## Putative universal stress protein (PA14_56220), Pseudomonas aeruginosa

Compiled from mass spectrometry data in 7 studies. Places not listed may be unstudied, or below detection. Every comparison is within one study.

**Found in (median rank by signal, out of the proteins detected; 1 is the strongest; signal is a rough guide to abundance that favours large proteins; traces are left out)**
cultured cells; #780 of 2600 (6 studies, 220 to 1600)

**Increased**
Pseudomonas aeruginosa PA14 liquid cultures | 6 h vs 1 h of growth | 1.6× (n=4)

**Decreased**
Pseudomonas aeruginosa UCBPP-PA14 cells in MOPS minimal medium | nutrient-replete growth vs 48 h nitrogen starvation | 12× (n=4)
Pseudomonas aeruginosa PA14 liquid cultures | 3 h vs 1 h of growth | 2.4× (n=4)